== BRD7 (Bromodomain-containing protein 7), Homo sapiens [Q9NPI1] (entries 1 to 164 of 328) ==

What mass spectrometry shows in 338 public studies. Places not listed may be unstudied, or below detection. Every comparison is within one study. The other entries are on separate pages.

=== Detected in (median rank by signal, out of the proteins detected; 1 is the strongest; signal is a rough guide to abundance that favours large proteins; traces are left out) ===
OCI-AML2 cells — #130 of 2700 (1 study)
RC-K8 cells — #1300 of 7800 (1 study)
embryoid bodies — #1300 of 7200 (1 study)
D283 Med cells — #1600 of 9600 (1 study)
KBM-7 cells — #1600 of 7500 (1 study)
SEM cells — #2000 of 8100 (1 study)
iPSC-derived neural cells — #2400 of 8300 (1 study)
BeWo b30 cells — #1700 of 4000 (1 study)
Flp-In T-REx 293 cells — #2500 of 8300 (1 study)
neural progenitor cells — #2400 of 7300 (3 studies, 1800 to 4000)
iPSC-derived neuronal cells — #2600 of 7600 (1 study)
MEL202 R625G-DEG cells — #2800 of 7900 (1 study)
Calu-3 cells — #2700 of 7400 (1 study)
embryonic stem cells — #2700 of 7200 (5 studies, 2600 to 3200)
NCI-H929 cells — #3000 of 8500 (1 study)
HEK293T cells (Homo sapiens with Severe acute respiratory syndrome coronavirus 2) — #2400 of 5200 (1 study)
CHME3 cells — #2000 of 3800 (1 study)
OCI-Ly1 cells — #3000 of 7900 (1 study)
N/TERT-1 keratinocytes — #2800 of 6900 (1 study)
colon mucosa — #2400 of 4900 (1 study)
T-ALL cells — #2900 of 7500 (1 study)
double-positive cells — #2600 of 5800 (1 study)
granulosa cells — #2600 of 5700 (1 study)
fibroblasts (Homo sapiens with Murine respirovirus) — #2900 of 7300 (1 study)
LS174T cells — #2700 of 6000 (1 study)
Caco-2 cells (Homo sapiens with Severe acute respiratory syndrome coronavirus 2) — #3000 of 7400 (1 study)
RKO cells — #3000 of 7000 (5 studies, 2200 to 4100)
neurons — #2700 of 5800 (1 study)
iPSC-derived cardiac cells — #3000 of 6800 (1 study)
AML cells — #2800 of 6000 (1 study)
MOLT-4 cells — #2700 of 5600 (2 studies)
Calu-3 cells (Homo sapiens with Severe acute respiratory syndrome coronavirus 2) — #3100 of 7400 (1 study)
iPSC-derived neurons — #3000 of 6900 (3 studies, 2500 to 4800)
LS180 cells — #3800 of 11000 (1 study)
Caco-2 cells — #3100 of 7400 (1 study)
KYSE-270 cells — #3300 of 8300 (1 study)
SW1990 cells — #3100 of 7000 (1 study)
cancer cell lines — #3100 of 6900 (2 studies, 2800 to 3400)
iPSC-derived cardiomyocytes — #2900 of 6200 (3 studies, 2800 to 3300)
acute myeloid leukemia cells — #2400 of 4300 (1 study)
JJN-3 cells — #3500 of 8400 (1 study)
1321N1 cells — #3900 of 11000 (1 study)
medulloblastoma — #3200 of 7200 (1 study)
hESC-derived organoids — #3200 of 7200 (1 study)
MM.1S cells — #3200 of 6800 (5 studies, 1900 to 4000)
neural stem cells — #3600 of 8400 (2 studies, 2800 to 4300)
CD34+ hematopoietic stem/progenitor cells — #3200 of 7000 (1 study)
NB1 cells — #3600 of 8300 (2 studies, 3000 to 4100)
induced pluripotent stem cells — #3400 of 7800 (13 studies, middle half 2700 to 3800)
TEX cells — #3200 of 6800 (1 study)
MAST109 cells — #3700 of 8700 (1 study)
OCI-AML3 cells — #2600 of 4500 (2 studies, 1500 to 3800)
cancer-associated fibroblasts — #3200 of 6400 (1 study)
iPS cells — #3400 of 7100 (2 studies, 2700 to 4000)
OPM-2 cells — #3600 of 8100 (1 study)
Mast97 cells — #3700 of 8700 (1 study)
hematopoietic stem cells — #2400 of 3500 (1 study)
tumor-associated macrophages — #2800 of 4700 (2 studies, 1700 to 3800)
KMS-34 cells — #2800 of 4700 (1 study)
SK-BR-3 cells — #3100 of 5700 (2 studies, 2900 to 3200)
PEO1 cells — #3200 of 6300 (1 study)
Ewing sarcoma xenograft tumors (Homo sapiens with Mus musculus) — #3100 of 5600 (1 study)
iPSC-derived cardioids — #2800 of 4600 (1 study)
U937 cells — #3400 of 6800 (2 studies, 2900 to 4000)
AMO-1 cells — #3000 of 5300 (1 study)
H9 embryonic stem cells — #2800 of 4600 (1 study)
SUM159PT cells — #3300 of 6400 (3 studies, 2900 to 3800)
ERα-CALUX cells — #2900 of 4700 (1 study)
leukemic stem/progenitor cells — #3700 of 7800 (1 study)
OV231 cells — #3500 of 7200 (1 study)
stem cell-derived cerebral organoids — #3100 of 5600 (1 study)
THP-1 cells — #3100 of 5600 (6 studies, 2300 to 3700)
astrocytes (Homo sapiens with Human immunodeficiency virus 1 with Severe acute respiratory syndrome coronavirus 2) — #3100 of 5600 (1 study)
HaCaT cells (Homo sapiens with Human alphaherpesvirus 1) — #3200 of 5800 (1 study)
pancreatic cancer cells — #2700 of 4000 (1 study)
KCNR cells — #4000 of 8700 (1 study)
fibroblasts (Homo sapiens with Human betaherpesvirus 5) — #3500 of 6900 (1 study)
lymphoma cell lines — #4000 of 9100 (1 study)
COR-L24 cells — #3900 of 8500 (1 study)
mobilized peripheral blood CD34+ cells — #3900 of 8300 (1 study)
SH-SY5Y cells — #3800 of 8000 (10 studies, middle half 3200 to 4300)
TT cells — #3800 of 8100 (1 study)
THP-1 cells (Homo sapiens with Semliki Forest virus) — #3000 of 4900 (1 study)
ARPE-19 cells — #3900 of 8300 (1 study)
SW620 cells — #3800 of 7900 (1 study)
Kasumi-1 cells — #3100 of 5000 (2 studies, 2400 to 3700)
A549-ACE2 cells (Homo sapiens with Severe acute respiratory syndrome coronavirus 2) — #3400 of 6300 (1 study)
MDA-MB-231-LM2 cells — #3200 of 5600 (1 study)
RS4;11 cells — #3300 of 5800 (1 study)
pancreatic neuroendocrine neoplasm — #3700 of 7000 (1 study)
HAP1 cells — #3700 of 7100 (7 studies, 2700 to 4900)
K562 cells — #3700 of 7100 (11 studies, middle half 3400 to 3900)
A549-ACE2 cells — #3500 of 6300 (1 study)
prostate cancer cells — #4300 of 9600 (1 study)
astrocytes — #3300 of 5600 (1 study)
T47D cells — #3500 of 6200 (2 studies, 3200 to 3800)
MDA-MB-468 cells — #4000 of 8200 (2 studies, 3200 to 4800)
CD4+ T cells — #3900 of 7700 (2 studies, 3100 to 4800)
A2780 cells — #3900 of 7600 (2 studies, 3300 to 4500)
cerebral organoids — #3800 of 7200 (4 studies, 490 to 5000)
BT-474 cells — #3900 of 7700 (2 studies, 3100 to 4800)
22Rv1 cells — #3600 of 6300 (4 studies, 1300 to 4200)
SK-MEL-28 cells — #4700 of 11000 (1 study)
HEK293T cells — #3800 of 7300 (17 studies, middle half 2900 to 4700)
fibroblasts — #3900 of 7300 (3 studies, 2900 to 4200)
HT-29 cells — #4200 of 8300 (4 studies, 3000 to 5300)
HEK293 cells — #3800 of 7100 (27 studies, middle half 3200 to 4300)
LP-1 cells — #4200 of 8100 (1 study)
PL-21 cells — #3500 of 5700 (1 study)
SK-N-BE(2) cells (Homo sapiens with Human alphaherpesvirus 3) — #3500 of 5600 (1 study)
lentoid bodies — #4300 of 8700 (1 study)
MD55A3 cells — #4100 of 7700 (1 study)
QBI-293 cells — #3900 of 7000 (1 study)
Ramos cells — #3900 of 6700 (2 studies, 3500 to 4200)
OVCAR-3 cells — #4400 of 8700 (2 studies, 3600 to 5100)
telencephalic organoids — #3600 of 5900 (1 study)
iPSC-derived retinal pigment epithelium — #4100 of 7600 (1 study)
VCaP cells — #4000 of 7100 (1 study)
HEL92.1.7 cells — #3600 of 5800 (1 study)
T-REx-293 cells — #4500 of 8900 (1 study)
bone marrow plasma cells — #3600 of 5900 (1 study)
MOLM-13 cells — #4100 of 7600 (2 studies, 3800 to 4400)
HCT116 cells — #4200 of 7800 (9 studies, middle half 3900 to 4400)
SU.86.86 cells — #4200 of 7900 (1 study)
cultured cancer cells — #4300 of 8300 (1 study)
K029A cells — #3800 of 6300 (1 study)
U2OS cells — #4100 of 7400 (7 studies, 2200 to 4400)
LNCaP cells — #3900 of 6600 (3 studies, 3200 to 4500)
NB4 cells — #3700 of 6000 (1 study)
astrocytes (Homo sapiens with Severe acute respiratory syndrome coronavirus 2) — #3600 of 5600 (1 study)
TIG-3 cells — #3900 of 6700 (1 study)
OE33 cells — #3500 of 5500 (1 study)
peripheral blood AML blasts — #3600 of 5500 (1 study)
BT-20 cells — #4300 of 8100 (1 study)
Huh7 cells — #4300 of 7900 (6 studies, 3900 to 5400)
PC-3 cells — #4400 of 8300 (2 studies, 3600 to 5200)
JeKo-1 cells — #3600 of 5500 (1 study)
Hep3B2.1-7 cells — #3900 of 6600 (1 study)
MCF-7 cells — #4200 of 7300 (12 studies, middle half 3500 to 4700)
Jurkat cells — #4200 of 7500 (9 studies, middle half 2500 to 4500)
colon cancer cells — #3800 of 6100 (1 study)
SK-N-BE(2) cells — #3900 of 6600 (2 studies, 3000 to 4900)
MIA PaCa-2 cells — #4000 of 6500 (2 studies, 3300 to 4600)
A549 cells — #4200 of 7400 (13 studies, middle half 3900 to 4700)
PLB-985 cells — #3800 of 5900 (1 study)
MFM223 and MDA-MB-231 cells — #4100 of 6900 (1 study)
GP2d cells — #4000 of 6700 (1 study)
pericytes (Homo sapiens with Severe acute respiratory syndrome coronavirus 2) — #4000 of 6500 (1 study)
Ewing sarcoma cells — #4200 of 7300 (1 study)
peripheral blood mononuclear cells — #3800 of 5900 (1 study)
Huh7 cells (Homo sapiens with Severe acute respiratory syndrome coronavirus 2) — #4300 of 7600 (1 study)
MV4-11 cells — #4300 of 7400 (3 studies, 3900 to 4600)
DAOY cells — #4200 of 7000 (1 study)
MCF10A cells — #4400 of 7500 (2 studies, 2800 to 5900)
foreskin fibroblasts — #4300 of 7200 (1 study)
SET-2 cells — #3900 of 5900 (1 study)
HMy2.C1R cells — #4500 of 7700 (1 study)
HMC3 cells — #4600 of 8100 (2 studies, 3700 to 5500)
LS1034 cells — #4500 of 7900 (1 study)
HPAC cells — #4000 of 6100 (1 study)
SNU-423 cells — #4100 of 6600 (1 study)
Merkel cell carcinoma xenograft tumor (Homo sapiens with Mus musculus) — #5300 of 11000 (1 study)
ML-2 cells — #3900 of 5800 (1 study)
Huh7 cells (Homo sapiens with MERS coronavirus) — #4200 of 6900 (1 study)